## RHTO_00505 RNAPII degradation factor Def1, Rhodotorula toruloides [M7WZJ8]

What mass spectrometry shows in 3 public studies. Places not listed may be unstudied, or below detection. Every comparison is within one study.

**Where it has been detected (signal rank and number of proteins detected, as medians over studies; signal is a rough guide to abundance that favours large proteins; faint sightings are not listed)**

• cultured cells — rank 780 of 2800 (3 studies, 640 to 1000)

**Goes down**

• 120 h stationary phase vs 48 h exponential phase [Rhodotorula toruloides cells grown on xylose in batch bioreactors]: 1.5× (n=3)
• 168 h late stationary phase vs 48 h exponential phase [Rhodotorula toruloides cells grown on xylose in batch bioreactors]: 1.5× (n=3)